# Sh3pxd2b SH3 and PX domain-containing protein 2B, Mus musculus

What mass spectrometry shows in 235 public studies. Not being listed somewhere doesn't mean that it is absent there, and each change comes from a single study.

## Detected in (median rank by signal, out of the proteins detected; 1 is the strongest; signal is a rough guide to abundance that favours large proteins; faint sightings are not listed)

embryo head: rank 600 of 7400 (1 study)
B16 cells: rank 770 of 5600 (1 study)
intestinal epithelial cells: rank 1100 of 7300 (1 study)
LLC cells: rank 1000 of 5500 (1 study)
spinal cord macrophages: rank 1400 of 8400 (1 study)
cortical astrocytes: rank 1300 of 6500 (1 study)
MutuDC cells: rank 1400 of 6400 (1 study)
mast cells: rank 1400 of 6600 (1 study)
immortalized bone marrow-derived macrophages: rank 1100 of 4400 (5 studies, 510 to 2300)
skin fibroblasts: rank 1300 of 5400 (1 study)
bone marrow-derived macrophages: rank 1300 of 5100 (11 studies, middle half 860 to 1400)
dorsal root ganglion macrophages: rank 780 of 1900 (1 study)
fibroblasts: rank 1600 of 7900 (1 study)
cancer-associated fibroblasts: rank 1400 of 5500 (1 study)
lung tumor-derived cells: rank 790 of 1800 (1 study)
thymus: rank 1700 of 8000 (1 study)
neocortex: rank 1400 of 5100 (1 study)
N9 microglia: rank 1500 of 6300 (1 study)
pancreatic cancer cells: rank 1700 of 7100 (1 study)
Hoxb8-derived macrophages: rank 1300 of 4300 (1 study)
tenocytes: rank 1600 of 6200 (1 study)
E0771 cells: rank 1600 of 6000 (1 study)
immortalized macrophages: rank 1200 of 3400 (2 studies, 1200 to 1300)
visceral adipose tissue: rank 2000 of 8700 (1 study)
bone marrow-derived dendritic cells: rank 1200 of 2900 (2 studies, 830 to 1500)
BV-2 cells: rank 1700 of 6100 (4 studies, 1400 to 2400)
alveolar macrophages: rank 1400 of 4000 (1 study)
bone marrow-derived macrophages (Mus musculus with Mycobacterium avium): rank 1000 of 2100 (1 study)
lung adenocarcinoma cells: rank 1700 of 5500 (1 study)
osteoclasts: rank 1300 of 3400 (1 study)
gonadal white adipocytes: rank 2000 of 7600 (1 study)
preosteoclasts: rank 1700 of 5600 (1 study)
kidney glomerulus: rank 2200 of 8800 (1 study)
IMG microglial cells: rank 2100 of 7700 (2 studies, 2000 to 2200)
B16-F10 cells: rank 2100 of 7400 (1 study)
cultured microglia: rank 2000 of 7000 (1 study)
embryonic fibroblasts: rank 1900 of 6400 (21 studies, middle half 1500 to 2300)
spinal cord stem cell cultures: rank 1700 of 4900 (1 study)
NIH-3T3 cells: rank 1800 of 5300 (6 studies, 1300 to 2500)
AML12 cells: rank 1600 of 4100 (3 studies, 1100 to 2700)
cortico-hippocampal neurons: rank 1500 of 3800 (1 study)
neural stem cells: rank 1500 of 3700 (4 studies, 680 to 2000)
posterior presomitic mesoderm: rank 2200 of 7400 (1 study)
small cell lung cancer cells: rank 1900 of 5700 (1 study)
spinal cord neural stem cells: rank 1900 of 5400 (1 study)
anterior presomitic mesoderm: rank 2300 of 7500 (1 study)
MPC3 cells: rank 1400 of 2500 (1 study)
lung fibroblasts: rank 2300 of 7100 (1 study)
head: rank 2100 of 5800 (1 study)
somites: rank 2400 of 7500 (1 study)
subcutaneous adipose tissue: rank 2600 of 8700 (1 study)
lung: rank 2300 of 6600 (9 studies, middle half 2000 to 4000)
glomeruli: rank 2800 of 9700 (1 study)
bone marrow-derived dendritic cells (Mus musculus with Murine coronavirus): rank 1400 of 2600 (1 study)
skin: rank 2100 of 5500 (2 studies, 990 to 3200)
C2C12 cells: rank 2200 of 6100 (2 studies, 2100 to 2400)
J774A.1 cells: rank 2200 of 5900 (1 study)
embryonic cerebral cortex: rank 2300 of 6200 (2 studies)
iKras PDAC cells: rank 2100 of 5100 (1 study)
inhibitory forebrain neurons: rank 1800 of 3800 (1 study)
macrophages: rank 2200 of 5500 (2 studies, 1500 to 2900)
Hepa 1-6 cells: rank 2600 of 7800 (1 study)
BMA3.1A7 cells: rank 2300 of 5500 (1 study)
RAW264.7 cells: rank 2200 of 5100 (4 studies, 910 to 3000)
neural progenitor cells: rank 2100 of 4600 (2 studies, 1100 to 3100)
cortical neurons: rank 2300 of 5800 (6 studies, 1700 to 3000)
dorsal root ganglion: rank 2900 of 8800 (2 studies, 2800 to 2900)
thoracic aorta: rank 2800 of 7900 (1 study)
neuroblastoma tumor: rank 2800 of 8200 (2 studies, 2400 to 3200)
CLU177 cells: rank 2000 of 4100 (1 study)
tail tendon: rank 1600 of 2300 (1 study)
epididymal white adipose tissue: rank 2600 of 6200 (3 studies, 1800 to 4800)
cortical thymic epithelial cells: rank 1800 of 2900 (1 study)
MEF cells: rank 2400 of 5100 (1 study)
reprogrammed hepatocytes: rank 2100 of 3800 (1 study)
cardiac outflow tract: rank 2700 of 6200 (1 study)
glomerulus: rank 2800 of 6200 (2 studies, 1900 to 3700)
aorta: rank 2300 of 4400 (3 studies, 1500 to 3100)
3T3-L1 adipocytes: rank 1900 of 3000 (1 study)
astrocytes: rank 3000 of 6800 (2 studies, 2600 to 3300)
NSC-34 cells: rank 2900 of 6300 (1 study)
retinal progenitor cells: rank 2500 of 4700 (1 study)
retina: rank 2800 of 5800 (3 studies, 2500 to 2800)
pericytes: rank 2600 of 5000 (1 study)
brown adipose tissue: rank 3300 of 7900 (1 study)
bone marrow inflammatory monocytes: rank 3000 of 6700 (1 study)
striatum: rank 3500 of 8800 (1 study)
brain: rank 3300 of 7800 (7 studies, 2200 to 4300)
lung tumor: rank 2800 of 5500 (1 study)
colon epithelial cells: rank 3000 of 6200 (2 studies, 1300 to 4800)
cortical neurons (Mus musculus with West Nile virus): rank 2700 of 4800 (1 study)
bEnd.3 cells: rank 2900 of 5300 (2 studies, 2800 to 2900)
muscle stem cells: rank 3000 of 5900 (2 studies, 2600 to 3400)
paw skin: rank 3300 of 6900 (2 studies, 3100 to 3400)
colon: rank 3800 of 8800 (3 studies, 2300 to 4800)
hippocampal neurons: rank 3500 of 7300 (2 studies, 3000 to 3900)
C2C12 myotubes: rank 2500 of 3800 (3 studies, 2100 to 4200)
stomach: rank 3700 of 7700 (3 studies, 2900 to 4400)
skeletal muscle: rank 3400 of 6500 (3 studies, 1800 to 5400)
microglia: rank 3400 of 6700 (4 studies, 1200 to 6400)
ovary: rank 3800 of 7900 (1 study)
embryo: rank 3200 of 5700 (1 study)
primary neurons: rank 4100 of 9200 (1 study)
cortical cultures (Mus musculus with Human alphaherpesvirus 1): rank 2800 of 4100 (1 study)
Pfa1 cells: rank 2700 of 4100 (1 study)
sciatic nerve: rank 3600 of 7000 (3 studies, 2100 to 4100)
hepatoma cells: rank 4000 of 8600 (1 study)
cerebellum: rank 3400 of 5700 (2 studies, 3300 to 3500)
calvarial osteoblasts: rank 3100 of 4800 (1 study)
blood progenitor cells: rank 4000 of 8300 (1 study)
heart: rank 3500 of 6000 (2 studies, 2600 to 4400)
primary myoblasts: rank 3500 of 6000 (1 study)
intestinal organoids: rank 3100 of 4600 (1 study)
subcutaneous white adipose tissue: rank 3600 of 6100 (3 studies, 3400 to 3700)
pancreatic cancer organoids: rank 3300 of 5100 (1 study)
kidney: rank 4500 of 9400 (2 studies, 3400 to 5600)
pancreatic epithelial cells: rank 3500 of 5400 (1 study)
LM3 cells: rank 3600 of 5800 (1 study)
mIMCD-3 cells: rank 3300 of 4700 (1 study)
midbrain: rank 3400 of 5100 (1 study)
MH22a cells: rank 3900 of 6300 (1 study)
ML-1 cells: rank 4100 of 7000 (1 study)
podocytes: rank 4300 of 7400 (1 study)
hypothalamus: rank 4000 of 6300 (1 study)
diaphragm: rank 4000 of 6100 (1 study)
spleen: rank 4400 of 7500 (5 studies, 3500 to 5900)
gonadal adipose tissue: rank 4100 of 6400 (1 study)
large intestine: rank 4400 of 7300 (1 study)
cerebral cortex: rank 4600 of 7100 (4 studies, 2800 to 4900)
peritoneal macrophages: rank 4700 of 6800 (1 study)
thalamus: rank 5500 of 8800 (1 study)
testis: rank 5500 of 8600 (1 study)
forebrain: rank 5200 of 7600 (1 study)

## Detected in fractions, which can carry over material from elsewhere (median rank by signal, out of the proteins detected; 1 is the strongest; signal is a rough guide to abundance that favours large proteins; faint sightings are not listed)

B16-F1R2 cells, extracellular vesicles: rank 200 of 1500 (1 study)
embryonic fibroblasts, chromatin gradient fraction 4: rank 280 of 1900 (1 study)
bone marrow-derived dendritic cells, phagosomes: rank 400 of 2300 (1 study)
iKras PDAC cells, OOPS organic phase: rank 460 of 2600 (1 study)
bone marrow-derived macrophages, phagosomes: rank 470 of 2100 (1 study)
B16-F1 cells, extracellular vesicles: rank 420 of 1500 (1 study)
C2C12 cells, cytoplasm: rank 1500 of 6900 (1 study)
lung, nuclear extract: rank 1600 of 7400 (1 study)

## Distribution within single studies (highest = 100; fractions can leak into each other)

cultured microglia 100, BV-2 cells 87, microglia 1
dorsal root ganglion 100, paw skin 71, sciatic nerve 66, dorsal spinal cord 23
fractions of neural stem cells: nucleus 100, whole 45, cytosol 26
fractions of 4T1 cells: large extracellular vesicles 100, small extracellular vesicles 92, blebbisomes 82, motile vesicles 66, down to 2800 g pellet 27

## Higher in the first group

trametinib plus nintedanib (7 days) vs untreated [secreted proteins in concentrated culture supernatant of mouse 9091 pancreatic cancer cells]: 1.5× (n=3)
Compound 27 Elovl1 inhibitor (7 days) vs vehicle [membrane fraction of bone marrow cells from INR leukemic mice co-cultured with bone marrow endothelial cells]: 2.1× (n=3)
8 weeks high-fat diet vs 8 weeks regular chow [epididymal visceral white adipose tissue of mice]: 4.5× (n=5)
4 weeks high-fat diet then 4 weeks chow vs 8 weeks regular chow [epididymal visceral white adipose tissue of mice]: 4.6× (n=5)
96 h vs 0 h [mouse embryonic stem cell-derived gastruloids]: 2.6× (n=3)
120 h vs 0 h [mouse embryonic stem cell-derived gastruloids]: 3.2× (n=3)
Pam3CSK4 (100 ng/mL, 6 h) vs untreated [immortalized bone-marrow-derived macrophages from mice]: 2× (n=3)
extracellular Kdo2-lipid A (1 ng/mL, 24 h) vs untreated [immortalized bone-marrow-derived macrophages from mice]: 1.9× (n=3)
transfected Kdo2-lipid A (1 ng/mL, 24 h) vs untreated [immortalized bone-marrow-derived macrophages from mice]: 1.6× (n=3)
Pam3CSK4 priming then transfected Kdo2-lipid A vs untreated [immortalized bone-marrow-derived macrophages from mice]: 2× (n=3)
liver-specific Uox knockout vs control [kidney of mice with hepatocyte-specific Uox deletion and control mice]: 1.6× (n=6)
CDAHFD vs regular chow [liver of mice]: 2× (n=6)
CCl4 vs olive oil control [liver of male C57BL/6 mice]: 2.7× (n=3)
hepatocyte Tsc1 knockout with RagA GTP vs wild type [livers of adult female mice after 24 h fasting]: 1.6× (n=4)
hepatocyte-specific Atg7 knockout vs control [cytoplasmic fraction of livers from 3-month-old C57BL/6 mice]: 4.1×
bleomycin-induced fibrosis at day 28 vs healthy day 0 [lung tissue of mice]: 1.9× (n=4)
32 °C vs 37 °C, both in 350 mOsm/l medium [quiescent primary lung fibroblasts from mice, grown to confluence in culture]: 1.5× (n=2)
Tmed6 knockdown vs control [mouse MIN6 pancreatic beta-cells]: 1.7× (n=4)
cerulein-induced acute pancreatitis vs sham [pancreas of mice]: 1.7× (n=6)
IFN-γ and LPS (24 h) vs untreated [mouse RAW264.7 macrophage cell line]: 2.7× (n=3, technical repeats)
Pkp2 conditional knockout vs control [right ventricle of mice]: 1.5× (n=5)
IL-1β and IL-23 (psoriatic) vs IL-7 alone (homeostatic) [in vitro-expanded IL-17-producing γδ T cells from mouse lymph nodes]: 1.7× (n=12)

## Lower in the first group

4 weeks vs 1 week of age [brain of C57BL/6J mice]: 2.4× (n=9)
CYLD-deficient vs wild-type, day 3 of reprogramming [mouse embryonic fibroblasts and early iPSC colonies during reprogramming with Yamanaka factors]: 2.3× (n=3)
CYLD-deficient vs wild-type, day 4 of reprogramming [mouse embryonic fibroblasts and early iPSC colonies during reprogramming with Yamanaka factors]: 2.5× (n=3)
Lrrc58 siRNA A vs scramble siRNA [primary hepatocytes isolated from mouse liver, cultured]: 1.8× (n=5)
differentiated enterocyte-like state (Wnt inhibition with IWP-2) vs crypt-like state (Wnt stimulation with CHIR99021) [mini-gut organoids grown from mouse Lgr5+ intestinal stem cells in Matrigel]: 5.6× (n=3)
differentiated (Wnt inhibition, IWP-2) vs crypt-like (Wnt stimulation, CHIR99021) [mini-gut organoids grown in Matrigel from mouse Lgr5+ intestinal stem cells]: 5.9× (n=3)
4 weeks vs 1 week of age [kidney of C57BL/6J mice]: 5.5× (n=10)
NPLC0393 vs no NPLC0393, both with CCl4 [liver of male C57BL/6 mice]: 2× (n=3)
old (24 months) vs young (3 months) [whole lung of C57BL/6 mice]: quantified only in young (n=4)
lorlatinib vs DMSO [mouse lung tumor-derived cells expressing Eml4-Alk variant 3]: 1.9× (n=4)
osmotic stress (sucrose 450 mosm/L, 24 h) vs control medium, both mock transfected [mouse embryonic fibroblast (MEF) cells]: 2.3× (n=5)
osmotic stress (sucrose 450 mosm/L, 24 h) vs control medium, both Bpgm knockdown [mouse embryonic fibroblast (MEF) cells]: 2.1× (n=5)
monocytic MDSC vs TAM [purified monocytic myeloid-derived suppressor cells differentiated ex vivo from bone marrow of C57BL/6 mice vs ex vivo differentiated bone marrow-derived myeloid cells of C57BL/6 mice cultured in B16F0-MCSF conditioned medium]: quantified only in TAM (n=3)

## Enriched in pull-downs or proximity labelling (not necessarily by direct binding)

Myc-BirA*-TRIM9 deltaRING pull-down vs Myc-BirA* alone [streptavidin pull-downs of biotinylated proteins from cultured mouse embryonic cortical neurons]: 4.6× (n=2)
Myc-BirA*-TRIM67 deltaRING pull-down vs Myc-BirA* alone [streptavidin pull-downs of biotinylated proteins from cultured mouse embryonic cortical neurons]: 2.1× (n=2)
BIN1 isoform 1-TurboID vs cytosolic TurboID proximity labeling [streptavidin pull-downs of TurboID-biotinylated proteins from hippocampus-cortex of adult C57BL/6J mice expressing TurboID in neurons after 5 days of biotin in drinking water]: 2.2× (n=9)
BIN1 isoform 1-TurboID vs cytosolic TurboID proximity labeling [streptavidin pull-downs of TurboID-biotinylated proteins from mouse N2a neuroblastoma cells stably expressing TurboID, labelled with 50 µM biotin for 30 min]: 4.3× (n=3)

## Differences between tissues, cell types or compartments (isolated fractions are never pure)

MoVes vs large EVs [extracellular vesicles from mouse 4T1 breast cancer cells]: 1.8× lower (n=3)
dorsal spinal cord vs dorsal root ganglia [Mus musculus]: 4.2× lower (n=6)
RFP-positive vs reporter-negative cells [FACS-sorted cells from mouse embryonic stem cell-derived gastruloids]: 1.7× higher (n=3)
kidney vs brain [Mus musculus]: 1.6× lower (n=2)
kidney vs liver, ZT10 [Mus musculus nuclear extract]: quantified only in Kidney ZT10 (n=3)
liver vs brain [Mus musculus]: 1.7× lower (n=2)
lung vs liver, ZT10 [Mus musculus nuclear extract]: quantified only in Lung ZT10 (n=3)
nucleus vs whole cell input [mouse neural stem cells]: 2.2× higher (n=4)
nucleus vs cytosol [mouse neural stem cells]: 3.8× higher (n=4)
pDC vs cDC1 [Mus musculus]: 35× lower (n=4)

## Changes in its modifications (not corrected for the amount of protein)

S290 phosphorylation (A2AAY5): HBSS starvation (1 h) vs fed DMEM, in ULK1-re-expressing cells [ULK1/ULK2 double knockout mouse embryonic fibroblasts]: 1.7× lower (n=5)
S291 phosphorylation (A2AAY5): HBSS starvation (1 h) vs fed DMEM, in ULK1-re-expressing cells [ULK1/ULK2 double knockout mouse embryonic fibroblasts]: 1.6× lower (n=5)
S291 phosphorylation (A2AAY5): Fgfr2 lacking exon 18 overexpression vs GFP [mouse NMuMG mammary epithelial cells stably expressing the indicated construct]: 3.6× higher (n=4)
S291 phosphorylation (A2AAY5): Fgfr2 lacking exon 18 vs full-length Fgfr2 [mouse NMuMG mammary epithelial cells stably expressing the indicated construct]: 2.4× higher (n=4)
S291 phosphorylation (A2AAY5): Fgfr2 lacking exon 18 fused to Bicc1 vs full-length Fgfr2 fused to Bicc1 [mouse NMuMG mammary epithelial cells stably expressing the indicated construct]: 1.5× higher (n=3)
S339 phosphorylation (A2AAY5): Fgfr2 lacking exon 18 vs full-length Fgfr2 [mouse NMuMG mammary epithelial cells stably expressing the indicated construct]: 2.1× higher (n=4)
S500 phosphorylation (A2AAY5): dexamethasone vs untreated, both unstimulated [mouse 3T3-L1 adipocytes differentiated in culture]: 1.6× lower (n=4)
S503 phosphorylation (A2AAY5): pilocarpine-induced status epilepticus vs mock treatment, both 24 h after, diazepam given to both [hippocampus of adult male C57BL/6N mice]: 1.5× higher (n=4)
S528 phosphorylation (A2AAY5): TrkC D240A;D242A knock-in vs wild type [hippocampus of 4-week-old mice]: 1.7× higher (n=4)
S528 phosphorylation (A2AAY5): day 3 vs day 1 after plating, wild-type Erk1 [mouse NIH3T3 cell clones stably expressing human Erk1]: 2.4× higher (n=3)
S528 phosphorylation (A2AAY5): BVD-523 vs no inhibitor, Erk1 R84S, day 3 [mouse NIH3T3 cell clones stably expressing human Erk1]: 5.5× lower (n=3)
S528 phosphorylation (A2AAY5): full-length Fgfr2 overexpression vs GFP [mouse NMuMG mammary epithelial cells stably expressing the indicated construct]: 1.6× higher (n=4)
S528 phosphorylation (A2AAY5): Fgfr2 lacking exon 18 overexpression vs GFP [mouse NMuMG mammary epithelial cells stably expressing the indicated construct]: 2.4× higher (n=4)
S551 phosphorylation (A2AAY5): dexamethasone vs untreated, both insulin-stimulated [mouse 3T3-L1 adipocytes differentiated in culture]: 2.2× lower (n=4)
S551 phosphorylation (A2AAY5): TNF vs untreated, both insulin-stimulated [mouse 3T3-L1 adipocytes differentiated in culture]: 2× higher (n=4)
S551 phosphorylation (A2AAY5): dexamethasone vs untreated, both unstimulated [mouse 3T3-L1 adipocytes differentiated in culture]: 2.8× lower (n=4)
S551 phosphorylation (A2AAY5): Fgfr2 lacking exon 18 overexpression vs GFP [mouse NMuMG mammary epithelial cells stably expressing the indicated construct]: 1.8× higher (n=4)
S620 phosphorylation (A2AAY5): Fgfr2 lacking exon 18 overexpression vs GFP [mouse NMuMG mammary epithelial cells stably expressing the indicated construct]: quantified only in Fgfr2-dE18 (n=4)
S620 phosphorylation (A2AAY5): Fgfr2 lacking exon 18 vs full-length Fgfr2 [mouse NMuMG mammary epithelial cells stably expressing the indicated construct]: quantified only in Fgfr2-dE18 (n=4)
S620 phosphorylation (A2AAY5): Fgfr2 lacking exon 18 fused to Bicc1 vs full-length Fgfr2 fused to Bicc1 [mouse NMuMG mammary epithelial cells stably expressing the indicated construct]: 1.6× higher (n=3)
S672 phosphorylation (A2AAY5): full-length Fgfr2 overexpression vs GFP [mouse NMuMG mammary epithelial cells stably expressing the indicated construct]: 2× higher (n=4)
S672 phosphorylation (A2AAY5): Fgfr2 lacking exon 18 overexpression vs GFP [mouse NMuMG mammary epithelial cells stably expressing the indicated construct]: 4× higher (n=4)
S672 phosphorylation (A2AAY5): Fgfr2 lacking exon 18 vs full-length Fgfr2 [mouse NMuMG mammary epithelial cells stably expressing the indicated construct]: 1.9× higher (n=4)
S672 phosphorylation (A2AAY5): Fgfr2 lacking exon 18 fused to Bicc1 vs full-length Fgfr2 fused to Bicc1 [mouse NMuMG mammary epithelial cells stably expressing the indicated construct]: 1.7× higher (n=3)
S717 phosphorylation (A2AAY5): pilocarpine-induced status epilepticus vs mock treatment, both 24 h after, diazepam given to both [hippocampus of adult male C57BL/6N mice]: 1.6× higher (n=4)
S769 phosphorylation (A2AAY5): full-length Fgfr2 overexpression vs GFP [mouse NMuMG mammary epithelial cells stably expressing the indicated construct]: 1.9× higher (n=4)
S769 phosphorylation (A2AAY5): Fgfr2 lacking exon 18 overexpression vs GFP [mouse NMuMG mammary epithelial cells stably expressing the indicated construct]: 3.4× higher (n=4)
S769 phosphorylation (A2AAY5): Fgfr2 lacking exon 18 vs full-length Fgfr2 [mouse NMuMG mammary epithelial cells stably expressing the indicated construct]: 1.8× higher (n=4)
S769 phosphorylation (A2AAY5): Fgfr2 lacking exon 18 fused to Bicc1 vs full-length Fgfr2 fused to Bicc1 [mouse NMuMG mammary epithelial cells stably expressing the indicated construct]: 1.5× higher (n=3)
Y157 phosphotyrosine (A2AAY5): Fgfr2 lacking exon 18 vs full-length Fgfr2 [mouse NMuMG mammary epithelial cells stably expressing the indicated construct]: 2.8× higher (n=3)
Y508 phosphotyrosine (A2AAY5): Fgfr2 lacking exon 18 vs full-length Fgfr2 [mouse NMuMG mammary epithelial cells stably expressing the indicated construct]: 2.8× higher (n=3)